## Rattus norvegicus Mitochondrial fission 1 protein (Fis1) [P84817]

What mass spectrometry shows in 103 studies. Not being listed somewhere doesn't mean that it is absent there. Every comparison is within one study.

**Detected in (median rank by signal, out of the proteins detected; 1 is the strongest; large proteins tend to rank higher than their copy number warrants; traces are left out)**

  plantaris muscle [no. 170 of 1100 (1 study)]
  kidney tubules [no. 530 of 5900 (1 study)]
  heart ventricle [no. 330 of 2100 (1 study)]
  cerebral cortex [no. 460 of 3900 (1 study)]
  spinal dorsal horn [no. 320 of 1700 (1 study)]
  left ventricle [no. 740 of 5400 (1 study)]
  ependymal cells [no. 340 of 1100 (1 study)]
  glomerulus [no. 860 of 6200 (1 study)]
  Sertoli cells [no. 810 of 4400 (1 study)]
  spermatids [no. 800 of 4200 (1 study)]
  spermatocytes [no. 820 of 4300 (1 study)]
  heart left ventricle [no. 710 of 3300 (3 studies, 590 to 1500)]
  right ventricle [no. 720 of 3200 (2 studies, 570 to 870)]
  cardiomyocytes [no. 770 of 3500 (4 studies, 550 to 2800)]
  right atrium [no. 980 of 5700 (1 study)]
  left atrium [no. 990 of 5600 (1 study)]
  cultured neuronal cells [no. 1100 of 6300 (1 study)]
  heart [no. 620 of 2100 (13 studies, middle half 580 to 1200)]
  spinal cord [no. 1000 of 5500 (4 studies, 660 to 2800)]
  blood [no. 530 of 1400 (1 study)]
  medial amygdala [no. 970 of 4500 (1 study)]
  bone marrow mesenchymal stromal cells [no. 1300 of 7300 (1 study)]
  prostate [no. 960 of 3900 (1 study)]
  INS-1E cells [no. 1200 of 6300 (2 studies, 1100 to 1400)]
  cochlea [no. 720 of 2000 (1 study)]
  nucleus accumbens [no. 1300 of 5900 (2 studies, 570 to 2000)]
  trigeminal ganglion [no. 1200 of 4800 (1 study)]
  hippocampus [no. 1100 of 4200 (10 studies, middle half 1000 to 1500)]
  atrial cardiomyocytes [no. 1200 of 4400 (1 study)]
  brain [no. 1000 of 3000 (8 studies, middle half 920 to 1400)]
  kidney [no. 970 of 2900 (5 studies, 860 to 1300)]
  cerebellar white matter [no. 1300 of 4900 (1 study)]
  muscle [no. 710 of 1400 (1 study)]
  thymus [no. 1200 of 3800 (1 study)]
  INS-1 cells [no. 1400 of 5000 (1 study)]
  neocortex [no. 1200 of 3300 (1 study)]
  skeletal muscle [no. 1000 of 2600 (2 studies, 1000 to 1100)]
  NR8383 cells [no. 1600 of 6000 (1 study)]
  cardiomyocyte-neuron co-culture [no. 1000 of 2500 (1 study)]
  testis [no. 1200 of 3000 (4 studies, 1100 to 1400)]
  cerebellum molecular layer [no. 1500 of 5100 (1 study)]
  ovary [no. 1100 of 2400 (1 study)]
  R28 cells [no. 1400 of 4200 (1 study)]
  primary hepatocytes [no. 1000 of 2200 (1 study)]
  cardiac fibroblasts [no. 1100 of 2800 (1 study)]
  lung [no. 1400 of 3900 (2 studies, 1300 to 1500)]
  C6 cells [no. 880 of 1300 (1 study)]
  neurointermediate lobe of pituitary [no. 2100 of 7400 (2 studies, 1800 to 2300)]
  frontal cortex [no. 1900 of 5800 (2 studies, 1800 to 2000)]
  liver [no. 1500 of 3400 (11 studies, middle half 950 to 1700)]
  astrocytes [no. 1200 of 2200 (2 studies, 390 to 2100)]
  cortical neurons [no. 1500 of 3300 (2 studies, 870 to 2200)]
  visual cortex [no. 1200 of 1900 (1 study)]
  PC12 cells [no. 1700 of 3600 (1 study)]
  medial prefrontal cortex [no. 2000 of 4500 (1 study)]
  primitive heart tube [no. 2500 of 7100 (1 study)]
  heart primordium [no. 2600 of 7200 (1 study)]
  spleen [no. 1600 of 2600 (1 study)]
  oligodendrocyte precursor cells [no. 2000 of 3400 (1 study)]
  lateral septum [no. 2200 of 3800 (1 study)]
  RCS cells [no. 2100 of 3400 (1 study)]
  INS-1 832/13 cells [no. 2200 of 3200 (1 study)]

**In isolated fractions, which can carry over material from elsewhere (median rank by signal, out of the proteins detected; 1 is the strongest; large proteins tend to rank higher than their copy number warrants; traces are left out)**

  brain, synaptic vesicles [no. 280 of 2300 (2 studies, 160 to 390)]
  kidney, mitochondria [no. 230 of 810 (1 study)]
  liver, microsomes [no. 640 of 5400 (1 study)]
  hippocampus, synaptosomes [no. 590 of 2100 (1 study)]
  cultured neurons, membranes [no. 630 of 2300 (1 study)]
  frontal cortex, synaptosomes [no. 1200 of 6700 (1 study)]
  striatum, membranes [no. 710 of 2400 (1 study)]
  hippocampus, synaptoneurosomes [no. 900 of 3800 (1 study)]
  INS-1E cells, membranes [no. 1600 of 9300 (1 study)]
  L6 myoblasts, membranes [no. 1600 of 6200 (1 study)]
  INS-1E cells, cytoplasm [no. 1700 of 6800 (1 study)]

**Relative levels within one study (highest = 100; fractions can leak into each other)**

  brain 100, kidney 72, skeletal muscle 66, testis 60, down to spleen 35
  fractions of INS-1E cells: whole 100, cytoplasm 79, membranes 68, nucleus 18

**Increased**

  15 days vs day of myocardial infarction, untreated — heart tissue of rats — 1.7× (n=3)
  3 days of differentiation vs undifferentiated myoblasts — membrane-enriched fraction of rat L6 myoblast cell line differentiated into myotubes — 1.5× (n=3)
  7-day myotubes vs undifferentiated myoblasts — membrane-enriched fraction of rat L6 myoblast cell line differentiated into myotubes — 1.7× (n=3)

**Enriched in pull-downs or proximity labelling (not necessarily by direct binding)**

  UV crosslinking vs no UV, after pacSph labelling — streptavidin pull-downs of pacSph-labelled sphingolipid-protein complexes from Sgpl1-knockout rat Ins1E cells — 6× (n=4, technical repeats)

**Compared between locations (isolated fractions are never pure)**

  brain vs liver — Rattus norvegicus — 2.2× higher (n=3)
  cardiac fibroblasts vs cardiomyocytes — Rattus norvegicus — 1.6× lower (n=3)
  cytoplasm vs total lysate — Rattus norvegicus INS-1E cells — 1.6× lower (n=3)
  membrane fraction vs total lysate — Rattus norvegicus INS-1E cells — 1.6× lower (n=3)
  nucleus vs total lysate — Rattus norvegicus INS-1E cells — 5.4× lower (n=3)
  kidney vs lung — Rattus norvegicus — 2× higher (n=8, technical repeats)
  kidney vs liver — Rattus norvegicus — 1.7× higher (n=3)
  left atrium vs left ventricle — heart tissue of rats — 1.6× lower (n=3)
  liver vs brain — Rattus norvegicus — 2.6× lower (n=8, technical repeats)
  lung vs kidney — Rattus norvegicus — 2.1× lower (n=4)
  testis vs kidney — Rattus norvegicus — 1.5× lower (n=4)
  testis vs liver — Rattus norvegicus — 1.8× higher (n=3)